# Soluble secretome of untreated human SW480 colorectal cancer cells [1-277 of 2221]

SW480 colorectal cancer cells were cultured for 18 hours without lipopolysaccharide. Proteins that stayed in the medium after vesicles were removed at 100,000 g make up this soluble secretome. It is the baseline for asking how bacterial lipopolysaccharide, an NF-κB activator encountered during bowel surgery, changes cancer-cell secretion.

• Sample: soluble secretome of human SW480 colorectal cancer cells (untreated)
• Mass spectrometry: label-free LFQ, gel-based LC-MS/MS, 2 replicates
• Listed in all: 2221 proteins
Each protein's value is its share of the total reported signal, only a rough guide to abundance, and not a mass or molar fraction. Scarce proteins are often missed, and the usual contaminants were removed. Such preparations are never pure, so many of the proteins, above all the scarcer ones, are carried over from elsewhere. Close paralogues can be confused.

• Plasminogen activator inhibitor 1 (SERPINE1) [P05121]	34000 ppm, known location: secreted
• Alpha-actinin-4 (ACTN4) [O43707]	25000 ppm, known location: nucleus and cytoplasm
• Alpha-enolase (ENO1) [P06733]	25000 ppm, known location: cytoplasm and cell membrane
• Transforming growth factor-beta-induced protein ig-h3 (TGFBI) [Q15582]	21000 ppm, known location: secreted and extracellular space
• Triosephosphate isomerase (TPI1) [P60174]	20000 ppm, known location: cytoplasm
• Heat shock cognate 71 kDa protein (HSPA8) [P11142]	16000 ppm, known location: cytoplasm and melanosome
• Heat shock protein HSP 90-beta (HSP90AB1/HSP90AB3P) [P08238]	14000 ppm, known location: cytoplasm and melanosome
• Pyruvate kinase PKM (PKM/PKLR) [P14618]	13000 ppm, known location: cytoplasm and nucleus
• Glyceraldehyde-3-phosphate dehydrogenase (GAPDH/GAPDHS) [P04406]	13000 ppm, known location: cytoplasm and cytosol
• Peptidyl-prolyl cis-trans isomerase A (PPIA/PPIAL4A/PPIAL4D) [P62937]	13000 ppm, known location: cytoplasm and secreted
• Cystatin-C (CST3) [P01034]	12000 ppm, known location: secreted
• Fructose-bisphosphate aldolase A (ALDOA) [P04075]	12000 ppm, known location: cytoplasm and myofibril
• L-lactate dehydrogenase A chain (LDHA) [P00338]	11000 ppm, known location: cytoplasm
• Profilin-1 (PFN1) [P07737]	9800 ppm, known location: cytoplasm and cytoskeleton
• Peroxiredoxin-1 (PRDX1) [Q06830]	9700 ppm, known location: cytoplasm and melanosome
• Agrin (AGRN) [O00468]	9500 ppm, known location: secreted and extracellular space
• Heat shock protein HSP 90-alpha (HSP90AA1/HSP90AA2P/HSP90AA4P) [P07900]	9300 ppm, known location: nucleus and cytoplasm
• Elongation factor 1-alpha 1 (EEF1A1/EEF1A1P5) [P68104]	8700 ppm, known location: cytoplasm and nucleus
• Histone H4 (H4C1) [P62805]	8700 ppm, known location: nucleus and chromosome
• Phosphoglycerate kinase 1 (PGK1) [P00558]	8100 ppm, known location: cytoplasm and cytosol
• Keratin, type I cytoskeletal 18 (KRT18) [P05783]	7800 ppm, known location: nucleus and cytoplasm
• Galectin-3-binding protein (LGALS3BP) [Q08380]	7600 ppm, known location: secreted and extracellular space
• Metalloproteinase inhibitor 2 (TIMP2) [P16035]	7300 ppm, known location: secreted
• Gamma-glutamyl hydrolase (GGH) [Q92820]	7300 ppm, known location: secreted and extracellular space
• 14-3-3 protein zeta/delta (YWHAZ) [P63104]	7200 ppm, known location: cytoplasm and melanosome
• L-lactate dehydrogenase B chain (LDHB/LDHC) [P07195]	7100 ppm, known location: cytoplasm and mitochondrion
• Histone H2A type 1-J (H2AC14/H2AC12/H2AC18/…) [Q99878]	7000 ppm, known location: nucleus and chromosome
• Fibroblast growth factor 19 (FGF19) [O95750]	6900 ppm, known location: secreted
• Cystatin-SN (CST1) [P01037]	6400 ppm, known location: secreted
• Multifunctional procollagen lysine hydroxylase and glycosyltransferase LH3 (PLOD3) [O60568]	6400 ppm, known location: rough endoplasmic reticulum and endoplasmic reticulum
• Nucleoside diphosphate kinase B (NME2) [P22392]	6300 ppm, known location: cytoplasm and cell projection
• Cathepsin B (CTSB) [P07858]	6000 ppm, known location: lysosome and melanosome
• Moesin (MSN) [P26038]	5900 ppm, known location: cell membrane and cytoplasm
• Protein kinase C-binding protein NELL2 (NELL2) [Q99435]	5700 ppm, known location: secreted
• Prelamin-A/C (LMNA) [P02545]	5700 ppm, known location: nucleus and nucleoplasm
• Cofilin-1 (CFL1) [P23528]	5700 ppm, known location: nucleus and cytoplasm
• Metalloproteinase inhibitor 1 (TIMP1) [P01033]	5600 ppm, known location: secreted
• Glucose-6-phosphate isomerase (GPI) [P06744]	5400 ppm, known location: cytoplasm and secreted
• Ubiquitin-ribosomal protein eS31 fusion protein (RPS27A/UBA52) [P62979]	5300 ppm, known location: cytoplasm and nucleus
• Sulfhydryl oxidase 1 (QSOX1) [O00391]	5200 ppm, known location: Golgi and secreted
• Alpha-actinin-1 (ACTN1) [P12814]	5200 ppm, known location: cytoplasm and cytoskeleton
• Glutathione S-transferase P (GSTP1) [P09211]	5200 ppm, known location: cytoplasm and mitochondrion
• Cathepsin D (CTSD) [P07339]	5000 ppm, known location: lysosome and melanosome
• Elongation factor 2 (EEF2) [P13639]	4900 ppm, known location: cytoplasm and nucleus
• Glutaminyl-peptide cyclotransferase (QPCT) [Q16769]	4900 ppm, known location: secreted
• Peptidyl-prolyl cis-trans isomerase B (PPIB) [P23284]	4700 ppm, known location: virion and endoplasmic reticulum
• Beta-2-microglobulin (B2M) [P61769]	4600 ppm, known location: secreted and cell surface
• Heterogeneous nuclear ribonucleoprotein A1 (HNRNPA1) [P09651]	4600 ppm, known location: nucleus and cytoplasm
• Histone H2B type 1-M (H2BC14/H2BC15/H2BC9/…) [Q99879]	4500 ppm, known location: nucleus and chromosome
• Kallikrein-6 (KLK6) [Q92876]	4400 ppm, known location: secreted and nucleus
• Clusterin (CLU) [P10909]	4300 ppm, known location: secreted and cytoplasm
• High mobility group protein B1 (HMGB1/HMGB1P1) [P09429]	4100 ppm, known location: nucleus and chromosome
• Heterogeneous nuclear ribonucleoproteins A2/B1 (HNRNPA2B1) [P22626]	4100 ppm, known location: nucleus and nucleoplasm
• Insulin-like growth factor-binding protein 3 (IGFBP3) [P17936]	4100 ppm, known location: secreted and nucleus
• Chitinase-3-like protein 1 (CHI3L1) [P36222]	4000 ppm, known location: secreted and extracellular space
• Filamin-A (FLNA) [P21333]	4000 ppm, known location: cytoplasm and cell cortex
• Cytochrome c (CYCS) [P99999]	4000 ppm, known location: mitochondrion
• Filamin-B (FLNB) [O75369]	3900 ppm, known location: cytoplasm and cell cortex
• Nucleolin (NCL) [P19338]	3900 ppm, known location: nucleus and nucleolus
• Proprotein convertase subtilisin/kexin type 9 (PCSK9) [Q8NBP7]	3700 ppm, known location: cytoplasm and secreted
• Neurosecretory protein VGF (VGF) [O15240]	3700 ppm, known location: secreted and cytoplasmic vesicle
• Insulin-like growth factor-binding protein 2 (IGFBP2) [P18065]	3400 ppm, known location: secreted
• Tubulin beta-4B chain (TUBB4B) [P68371]	3400 ppm, known location: cytoplasm and cytoskeleton
• Cystatin-F (CST7) [O76096]	3300 ppm, known location: secreted and cytoplasm
• Galectin-1 (LGALS1) [P09382]	3300 ppm, known location: secreted and extracellular space
• Peroxiredoxin-2 (PRDX2) [P32119]	3200 ppm, known location: cytoplasm
• Clathrin heavy chain 1 (CLTC) [Q00610]	3100 ppm, known location: cytoplasmic vesicle membrane and membrane
• Neutral alpha-glucosidase AB (GANAB) [Q14697]	3000 ppm, known location: endoplasmic reticulum and Golgi
• Rab GDP dissociation inhibitor beta (GDI2) [P50395]	3000 ppm, known location: cytoplasm and membrane
• 14-3-3 protein epsilon (YWHAE) [P62258]	3000 ppm, known location: nucleus and cytoplasm
• Histone H3.2 (H3C15/H3-3A/H3-4/…) [Q71DI3]	3000 ppm, known location: nucleus and chromosome
• Parkinson disease protein 7 (PARK7) [Q99497]	3000 ppm, known location: cell membrane and cytoplasm
• Calsyntenin-1 (CLSTN1) [O94985]	2900 ppm, known location: postsynaptic cell membrane and endoplasmic reticulum
• Plectin (PLEC) [Q15149]	2900 ppm, known location: cytoplasm and cytoskeleton
• Fatty acid synthase (FASN) [P49327]	2800 ppm, known location: cytoplasm and melanosome
• Eukaryotic translation initiation factor 5A-1 (EIF5A/EIF5AL1/EIF5A2) [P63241]	2800 ppm, known location: cytoplasm and nucleus
• Proliferation-associated protein 2G4 (PA2G4) [Q9UQ80]	2700 ppm, known location: cytoplasm and nucleus
• Transketolase (TKT) [P29401]	2700 ppm
• 14-3-3 protein theta (YWHAQ) [P27348]	2700 ppm, known location: cytoplasm
• Annexin A2 (ANXA2/ANXA2P2) [P07355]	2700 ppm, known location: secreted and extracellular space
• NPC intracellular cholesterol transporter 2 (NPC2) [P61916]	2600 ppm, known location: secreted and endoplasmic reticulum
• Phosphoglycerate mutase 1 (PGAM1/PGAM4/PGAM2) [P18669]	2600 ppm
• Adenosylhomocysteinase (AHCY) [P23526]	2600 ppm, known location: cytoplasm and melanosome
• Apolipoprotein E (APOE) [P02649]	2600 ppm, known location: secreted and extracellular space
• Nucleophosmin (NPM1) [P06748]	2500 ppm, known location: nucleus and nucleolus
• Myosin-9 (MYH9/ACIN1) [P35579]	2500 ppm, known location: cytoplasm and cytoskeleton
• Exportin-2 (CSE1L) [P55060]	2500 ppm, known location: cytoplasm and nucleus
• Malate dehydrogenase, mitochondrial (MDH2) [P40926]	2500 ppm, known location: mitochondrion
• Stanniocalcin-2 (STC2) [O76061]	2400 ppm, known location: secreted
• 14-3-3 protein beta/alpha (YWHAB) [P31946]	2400 ppm, known location: cytoplasm and melanosome
• Retinol-binding protein 1 (RBP1) [P09455]	2400 ppm, known location: cytoplasm and lipid droplet
• Peroxiredoxin-6 (PRDX6) [P30041]	2300 ppm, known location: cytoplasm and lysosome
• Protein disulfide-isomerase A3 (PDIA3) [P30101]	2300 ppm, known location: endoplasmic reticulum and melanosome
• Elongation factor 1-gamma (EEF1G) [P26641]	2300 ppm
• Endoplasmic reticulum chaperone BiP (HSPA5) [P11021]	2200 ppm, known location: endoplasmic reticulum and melanosome
• 14-3-3 protein sigma (SFN) [P31947]	2200 ppm, known location: cytoplasm and nucleus
• Collagen alpha-1(XVIII) chain (COL18A1) [P39060]	2200 ppm, known location: secreted and extracellular space
• Cellular retinoic acid-binding protein 2 (CRABP2) [P29373]	2200 ppm, known location: cytoplasm and endoplasmic reticulum
• Fibronectin (FN1) [P02751]	2100 ppm, known location: secreted and extracellular space
• Eukaryotic initiation factor 4A-I (EIF4A1) [P60842]	2100 ppm, known location: cytoplasm and perinuclear region
• Collagen alpha-1(VI) chain (COL6A1) [P12109]	2100 ppm, known location: secreted and extracellular space
• Amyloid-beta precursor protein (APP) [P05067]	2100 ppm, known location: cell membrane and membrane
• Transitional endoplasmic reticulum ATPase (VCP) [P55072]	2100 ppm, known location: cytoplasm and cytosol
• Phosphatidylethanolamine-binding protein 1 (PEBP1) [P30086]	2100 ppm, known location: cytoplasm
• Heat shock 70 kDa protein 1A/1B (HSPA1A) [P08107]	2000 ppm
• Transaldolase (TALDO1) [P37837]	2000 ppm, known location: nucleus and cytoplasm
• Proteasome subunit alpha type-6 (PSMA6) [P60900]	1900 ppm, known location: cytoplasm and nucleus
• CD9 antigen (CD9) [P21926]	1900 ppm, known location: cell membrane and membrane
• GTP-binding nuclear protein Ran (RAN) [P62826]	1900 ppm, known location: nucleus and cytoplasm
• Cystatin-D (CST5) [P28325]	1900 ppm, known location: secreted
• Chloride intracellular channel protein 1 (CLIC1) [O00299]	1800 ppm, known location: nucleus and cytoplasm
• Large ribosomal subunit protein uL1 (RPL10A) [P62906]	1800 ppm, known location: cytoplasm
• Spectrin alpha chain, non-erythrocytic 1 (SPTAN1) [Q13813]	1800 ppm, known location: cytoplasm and cytoskeleton
• DNA damage-binding protein 1 (DDB1) [Q16531]	1800 ppm, known location: cytoplasm and nucleus
• Cathepsin Z (CTSZ) [Q9UBR2]	1800 ppm, known location: lysosome
• Glutathione S-transferase omega-1 (GSTO1) [P78417]	1700 ppm, known location: cytoplasm and cytosol
• Ubiquitin-like modifier-activating enzyme 1 (UBA1) [P22314]	1700 ppm, known location: cytoplasm and mitochondrion
• Superoxide dismutase [Cu-Zn] (SOD1) [P00441]	1700 ppm, known location: cytoplasm and nucleus
• Rho GDP-dissociation inhibitor 1 (ARHGDIA) [P52565]	1700 ppm, known location: cytoplasm
• Protein S100-A11 (S100A11) [P31949]	1700 ppm, known location: cytoplasm and nucleus
• Malate dehydrogenase, cytoplasmic (MDH1) [P40925]	1700 ppm, known location: cytoplasm and cytosol
• Spectrin beta chain, non-erythrocytic 1 (SPTBN1) [Q01082]	1700 ppm, known location: cytoplasm and cytoskeleton
• Growth/differentiation factor 15 (GDF15) [Q99988]	1600 ppm, known location: secreted
• Coactosin-like protein (COTL1) [Q14019]	1600 ppm, known location: cytoplasm and cytoskeleton
• Galectin-3 (LGALS3) [P17931]	1600 ppm, known location: cytoplasm and nucleus
• Protein disulfide-isomerase (P4HB) [P07237]	1600 ppm, known location: endoplasmic reticulum and melanosome
• T-complex protein 1 subunit theta (CCT8) [P50990]	1600 ppm, known location: cytoplasm and cytoskeleton
• Kunitz-type protease inhibitor 1 (SPINT1) [O43278]	1600 ppm, known location: secreted and cytoplasm
• Macrophage migration inhibitory factor (MIF) [P14174]	1600 ppm, known location: secreted and cytoplasm
• Proteasome subunit beta type-1 (PSMB1) [P20618]	1500 ppm, known location: cytoplasm and nucleus
• Protein FAM3C (FAM3C) [Q92520]	1500 ppm, known location: secreted and cytoplasmic vesicle
• Insulin-like growth factor-binding protein 4 (IGFBP4) [P22692]	1500 ppm, known location: secreted
• Gelsolin (GSN/DNAI7) [P06396]	1500 ppm, known location: cytoplasm and cytoskeleton
• Heat shock 70 kDa protein 4 (HSPA4) [P34932]	1500 ppm, known location: cytoplasm
• Heterogeneous nuclear ribonucleoprotein K (HNRNPK) [P61978]	1500 ppm, known location: cytoplasm and nucleus
• Basement membrane-specific heparan sulfate proteoglycan core protein (HSPG2) [P98160]	1500 ppm, known location: secreted and extracellular space
• Proteasome subunit alpha type-5 (PSMA5) [P28066]	1500 ppm, known location: cytoplasm and nucleus
• Actin, alpha skeletal muscle (ACTA1/ACTC1/ACTG2/…) [P68133]	1400 ppm, known location: cytoplasm and cytoskeleton
• Ezrin (EZR) [P15311]	1400 ppm, known location: apical cell membrane and cell projection
• X-ray repair cross-complementing protein 6 (XRCC6) [P12956]	1400 ppm, known location: nucleus and chromosome
• Proteasome subunit alpha type-3 (PSMA3) [P25788]	1300 ppm, known location: cytoplasm and nucleus
• Isocitrate dehydrogenase [NADP] cytoplasmic (IDH1) [O75874]	1300 ppm, known location: cytoplasm and cytosol
• Peptidyl-prolyl cis-trans isomerase FKBP4 (FKBP4) [Q02790]	1300 ppm, known location: cytoplasm and cytosol
• Phosphoserine aminotransferase (PSAT1) [Q9Y617]	1300 ppm
• X-ray repair cross-complementing protein 5 (XRCC5) [P13010]	1300 ppm, known location: nucleus and nucleolus
• Neural cell adhesion molecule L1 (L1CAM) [P32004]	1300 ppm, known location: cell membrane and cell projection
• Heat shock protein 105 kDa (HSPH1) [Q92598]	1300 ppm, known location: cytoplasm
• Small nuclear ribonucleoprotein Sm D2 (SNRPD2) [P62316]	1300 ppm, known location: cytoplasm and cytosol
• 14-3-3 protein gamma (YWHAG) [P61981]	1200 ppm, known location: cytoplasm and cytosol
• Amino acid transporter heavy chain SLC3A2 (SLC3A2) [P08195]	1200 ppm, known location: apical cell membrane and cell membrane
• Laminin subunit alpha-5 (LAMA5) [O15230]	1200 ppm, known location: secreted and extracellular space
• Small ribosomal subunit protein eS12 (RPS12) [P25398]	1200 ppm, known location: cytoplasm and nucleus
• Calsyntenin-2 (CLSTN2) [Q9H4D0]	1200 ppm, known location: postsynaptic cell membrane and endoplasmic reticulum
• Spliceosome RNA helicase DDX39B (DDX39B) [Q13838]	1200 ppm, known location: nucleus and cytoplasm
• Hypoxanthine-guanine phosphoribosyltransferase (HPRT1) [P00492]	1200 ppm, known location: cytoplasm
• Fatty acid-binding protein 5 (FABP5/FABP5P3) [Q01469]	1200 ppm, known location: cytoplasm and nucleus
• HLA class I histocompatibility antigen, A alpha chain (HLA-A) [P04439]	1200 ppm, known location: cell membrane and endoplasmic reticulum
• Heterogeneous nuclear ribonucleoprotein Q (SYNCRIP) [O60506]	1200 ppm, known location: cytoplasm and microsome
• Pregnancy-specific beta-1-glycoprotein 1 (PSG1/PSG8) [P11464]	1200 ppm, known location: secreted
• Platelet-derived growth factor subunit A (PDGFA) [P04085]	1200 ppm, known location: secreted
• T-complex protein 1 subunit gamma (CCT3) [P49368]	1200 ppm, known location: cytoplasm
• 10 kDa heat shock protein, mitochondrial (HSPE1) [P61604]	1200 ppm, known location: mitochondrion
• Vimentin (VIM/DES) [P08670]	1200 ppm, known location: cytoplasm and cytoskeleton
• Proliferating cell nuclear antigen (PCNA) [P12004]	1200 ppm, known location: nucleus
• Peptidyl-glycine alpha-amidating monooxygenase (PAM) [P19021]	1200 ppm, known location: cytoplasmic vesicle and secretory vesicle membrane
• Proteasome subunit beta type-5 (PSMB5) [P28074]	1200 ppm, known location: cytoplasm and nucleus
• 60 kDa heat shock protein, mitochondrial (HSPD1) [P10809]	1200 ppm, known location: mitochondrion
• Proteasome subunit alpha type-7 (PSMA7/PSMA8) [O14818]	1200 ppm, known location: cytoplasm and nucleus
• Heterogeneous nuclear ribonucleoprotein D0 (HNRNPD) [Q14103]	1100 ppm, known location: nucleus and cytoplasm
• Endogenous retroviral envelope protein HEMO (ERVMER34-1) [Q9H9K5]	1100 ppm, known location: cell membrane and secreted
• Protein SET (SET) [Q01105]	1100 ppm, known location: cytoplasm and cytosol
• Translationally-controlled tumor protein (TPT1/TPT1P8) [P13693]	1100 ppm, known location: cytoplasm
• Amyloid beta precursor like protein 2 (APLP2) [Q06481]	1100 ppm, known location: cell membrane and nucleus
• T-complex protein 1 subunit beta (CCT2) [P78371]	1100 ppm, known location: cytoplasm
• Inactive tyrosine-protein kinase 7 (PTK7) [Q13308]	1100 ppm, known location: membrane and cell junction
• Laminin subunit gamma-1 (LAMC1) [P11047]	1100 ppm, known location: secreted and extracellular space
• Stress-induced-phosphoprotein 1 (STIP1) [P31948]	1100 ppm, known location: cytoplasm and nucleus
• Proteasome subunit alpha type-2 (PSMA2) [P25787]	1100 ppm, known location: cytoplasm and nucleus
• T-complex protein 1 subunit alpha (TCP1) [P17987]	1000 ppm, known location: cytoplasm and cytosol
• Palmitoleoyl-protein carboxylesterase NOTUM (NOTUM) [Q6P988]	1000 ppm, known location: secreted
• Large ribosomal subunit protein uL11 (RPL12) [P30050]	1000 ppm, known location: cytoplasm
• Carbohydrate sulfotransferase 11 (CHST11) [Q9NPF2]	1000 ppm, known location: Golgi
• Ephrin-B1 (EFNB1) [P98172]	1000 ppm, known location: cell membrane and membrane raft
• Proteasome subunit beta type-6 (PSMB6) [P28072]	990 ppm, known location: cytoplasm and nucleus
• Tropomyosin alpha-3 chain (TPM3) [P06753]	990 ppm, known location: cytoplasm and cytoskeleton
• Ras GTPase-activating-like protein IQGAP1 (IQGAP1) [P46940]	990 ppm, known location: cell membrane and nucleus
• Small ribosomal subunit protein uS2 (RPSA) [P08865]	980 ppm, known location: cell membrane and cytoplasm
• Endoplasmin (HSP90B1/HSP90B2P) [P14625]	980 ppm, known location: endoplasmic reticulum and sarcoplasmic reticulum lumen
• Ras-related C3 botulinum toxin substrate 1 (RAC1) [P63000]	980 ppm, known location: cell membrane and melanosome
• Transferrin receptor protein 1 (TFRC/TFR2) [P02786]	980 ppm, known location: cell membrane and melanosome
• Neutrophil gelatinase-associated lipocalin (LCN2) [P80188]	980 ppm, known location: secreted and cytoplasmic granule lumen
• Pigment epithelium-derived factor (SERPINF1) [P36955]	980 ppm, known location: secreted and melanosome
• Lysosomal protective protein (CTSA) [P10619]	970 ppm, known location: lysosome
• Adenylate kinase 2, mitochondrial (AK2) [P54819]	940 ppm, known location: mitochondrion
• Proteasome subunit beta type-4 (PSMB4) [P28070]	940 ppm, known location: cytoplasm and nucleus
• Ferritin heavy chain (FTH1) [P02794]	940 ppm, known location: cytoplasm and lysosome
• High mobility group protein B2 (HMGB2) [P26583]	940 ppm, known location: nucleus and chromosome
• Protein S100-A6 (S100A6) [P06703]	930 ppm, known location: nucleus and cytoplasm
• Tubulointerstitial nephritis antigen-like (TINAGL1) [Q9GZM7]	930 ppm, known location: secreted
• 45 kDa calcium-binding protein (SDF4) [Q9BRK5]	920 ppm, known location: Golgi and cytoplasm
• Polypyrimidine tract-binding protein 1 (PTBP1) [P26599]	920 ppm, known location: nucleus
• Eukaryotic translation initiation factor 2 subunit 3 (EIF2S3/EIF2S3B) [P41091]	910 ppm, known location: cytoplasm and cytosol
• Glypican-1 (GPC1) [P35052]	900 ppm, known location: cell membrane and endosome
• Latent-transforming growth factor beta-binding protein 4 (LTBP4) [Q8N2S1]	900 ppm, known location: secreted and extracellular space
• Kallikrein-10 (KLK10) [O43240]	900 ppm, known location: secreted
• Protein S100-A4 (S100A4) [P26447]	900 ppm, known location: secreted and nucleus
• Proteasome subunit beta type-3 (PSMB3) [P49720]	890 ppm, known location: cytoplasm and nucleus
• Proteasome subunit alpha type-1 (PSMA1) [P25786]	890 ppm, known location: cytoplasm and nucleus
• Transgelin-2 (TAGLN2/TAGLN3) [P37802]	890 ppm
• Syndecan-4 (SDC4) [P31431]	890 ppm, known location: membrane and secreted
• Neuronal pentraxin-2 (NPTX2) [P47972]	890 ppm, known location: secreted
• Golgi membrane protein 1 (GOLM1) [Q8NBJ4]	880 ppm, known location: Golgi
• Proteasome subunit beta type-2 (PSMB2) [P49721]	880 ppm, known location: cytoplasm and nucleus
• Heat shock protein beta-1 (HSPB1) [P04792]	870 ppm, known location: cytoplasm and nucleus
• Nicotinamide phosphoribosyltransferase (NAMPT) [P43490]	870 ppm, known location: nucleus and cytoplasm
• Importin subunit beta-1 (KPNB1) [Q14974]	860 ppm, known location: cytoplasm and nucleus
• Midkine (MDK) [P21741]	860 ppm, known location: secreted
• 6-phosphogluconate dehydrogenase, decarboxylating (PGD) [P52209]	860 ppm, known location: cytoplasm
• T-complex protein 1 subunit delta (CCT4) [P50991]	840 ppm, known location: cytoplasm and melanosome
• Cystatin-B (CSTB) [P04080]	840 ppm, known location: cytoplasm and nucleus
• ATP-citrate synthase (ACLY) [P53396]	840 ppm, known location: cytoplasm and cytosol
• Melanoma-derived growth regulatory protein (MIA) [Q16674]	830 ppm, known location: secreted
• T-complex protein 1 subunit epsilon (CCT5) [P48643]	830 ppm, known location: cytoplasm and cytoskeleton
• Eukaryotic translation initiation factor 6 (EIF6) [P56537]	830 ppm, known location: cytoplasm and nucleus
• Leukotriene A-4 hydrolase (LTA4H) [P09960]	820 ppm, known location: cytoplasm
• Deoxyuridine 5'-triphosphate nucleotidohydrolase, mitochondrial (DUT) [P33316]	820 ppm, known location: nucleus and mitochondrion
• Leukocyte elastase inhibitor (SERPINB1/SERPINI2) [P30740]	820 ppm, known location: secreted and cytoplasm
• LIM and SH3 domain protein 1 (LASP1) [Q14847]	820 ppm, known location: cytoplasm and cell cortex
• Gamma-glutamylcyclotransferase (GGCT) [O75223]	810 ppm
• Fascin (FSCN1) [Q16658]	810 ppm, known location: cytoplasm and cytosol
• Vesicular integral-membrane protein VIP36 (LMAN2) [Q12907]	800 ppm, known location: endoplasmic reticulum and Golgi
• T-complex protein 1 subunit zeta (CCT6A) [P40227]	790 ppm, known location: cytoplasm
• Bifunctional purine biosynthesis protein ATIC (ATIC) [P31939]	780 ppm, known location: cytoplasm and cytosol
• Splicing factor, proline- and glutamine-rich (SFPQ) [P23246]	770 ppm, known location: nucleus and cytoplasm
• Poly(rC)-binding protein 1 (PCBP1/PCBP4) [Q15365]	770 ppm, known location: nucleus and cytoplasm
• Obg-like ATPase 1 (OLA1) [Q9NTK5]	770 ppm, known location: cytoplasm and nucleus
• von Willebrand factor A domain-containing protein 2 (VWA2) [Q5GFL6]	760 ppm, known location: secreted
• WD repeat-containing protein 1 (WDR1) [O75083]	760 ppm, known location: cytoplasm and cytoskeleton
• Aspartate aminotransferase, cytoplasmic (GOT1) [P17174]	760 ppm, known location: cytoplasm
• Aspartate aminotransferase, mitochondrial (GOT2) [P00505]	760 ppm, known location: mitochondrion and cell membrane
• T-complex protein 1 subunit eta (CCT7) [Q99832]	760 ppm, known location: cytoplasm
• MOB-like protein phocein (MOB4) [Q9Y3A3]	740 ppm, known location: cytoplasm and perinuclear region
• Protein-L-isoaspartate(D-aspartate) O-methyltransferase (PCMT1) [P22061]	740 ppm, known location: cytoplasm and cytosol
• Procollagen-lysine,2-oxoglutarate 5-dioxygenase 1 (PLOD1) [Q02809]	740 ppm, known location: rough endoplasmic reticulum membrane
• Protein RCC2 (RCC2) [Q9P258]	730 ppm, known location: nucleus and nucleolus
• Laminin subunit beta-1 (LAMB1) [P07942]	720 ppm, known location: secreted and extracellular space
• Polyadenylate-binding protein 1 (PABPC1/PABPC3/PABPC5) [P11940]	720 ppm, known location: cytoplasm and stress granule
• Glutathione synthetase (GSS) [P48637]	720 ppm
• RNA-binding motif protein, X chromosome (RBMX) [P38159]	720 ppm, known location: nucleus
• Nidogen-1 (NID1) [P14543]	710 ppm, known location: secreted and extracellular space
• Translin (TSN) [Q15631]	710 ppm, known location: cytoplasm and nucleus
• Dihydropyrimidinase-related protein 2 (DPYSL2) [Q16555]	710 ppm, known location: cytoplasm and cytosol
• Progranulin (GRN) [P28799]	710 ppm, known location: secreted and lysosome
• Small ribosomal subunit protein RACK1 (RACK1) [P63244]	700 ppm, known location: cell membrane and cytoplasm
• Glyoxalase domain-containing protein 4 (GLOD4) [Q9HC38]	700 ppm, known location: mitochondrion
• Lupus La protein (SSB) [P05455]	680 ppm, known location: nucleus
• Dystroglycan 1 (DAG1) [Q14118]	680 ppm, known location: secreted and extracellular space
• Tripeptidyl-peptidase 1 (TPP1) [O14773]	680 ppm, known location: lysosome and melanosome
• Programmed cell death 6-interacting protein (PDCD6IP) [Q8WUM4]	680 ppm, known location: cytoplasm and cytosol
• Heterogeneous nuclear ribonucleoprotein L (HNRNPL) [P14866]	670 ppm, known location: nucleus and nucleoplasm
• Histidine--tRNA ligase, cytoplasmic (HARS1) [P12081]	670 ppm, known location: cytoplasm
• Prosaposin (PSAP) [P07602]	660 ppm, known location: lysosome and secreted
• Diamine oxidase [copper-containing] (AOC1) [P19801]	660 ppm, known location: secreted and extracellular space
• Ubiquitin-conjugating enzyme E2 variant 1 (UBE2V1) [Q13404]	660 ppm, known location: nucleus
• Laminin subunit gamma-2 (LAMC2) [Q13753]	650 ppm, known location: secreted and extracellular space
• Insulin-like growth factor-binding protein 7 (IGFBP7) [Q16270]	650 ppm, known location: secreted
• Junction plakoglobin (JUP) [F5GWP8]	640 ppm
• Puromycin-sensitive aminopeptidase (NPEPPS/NPEPPSL1) [P55786]	640 ppm, known location: cytoplasm and cytosol
• Farnesyl pyrophosphate synthase (FDPS) [P14324]	640 ppm, known location: cytoplasm
• Carbonyl reductase [NADPH] 1 (CBR1) [P16152]	630 ppm, known location: cytoplasm
• Interleukin enhancer-binding factor 3 (ILF3) [Q12906]	620 ppm, known location: nucleus and nucleolus
• Importin-5 (IPO5) [O00410]	620 ppm, known location: cytoplasm and nucleus
• DnaJ homolog subfamily B member 11 (DNAJB11) [Q9UBS4]	620 ppm, known location: endoplasmic reticulum
• Laminin subunit alpha-3 (LAMA3) [Q16787]	620 ppm, known location: secreted and extracellular space
• Dipeptidyl peptidase 1 (CTSC) [P53634]	620 ppm, known location: lysosome
• Ubiquitin-conjugating enzyme E2 N (UBE2N) [P61088]	610 ppm, known location: nucleus and cytoplasm
• Destrin (DSTN) [P60981]	610 ppm

Plasminogen activator inhibitor 1 (SERPINE1) leads the list, and other secreted proteins include TGFBI, cystatins C and SN, TIMP1, TIMP2 and FGF19. These secreted proteins sit among abundant cytosolic enzymes and histones, which are probably released from dying cells.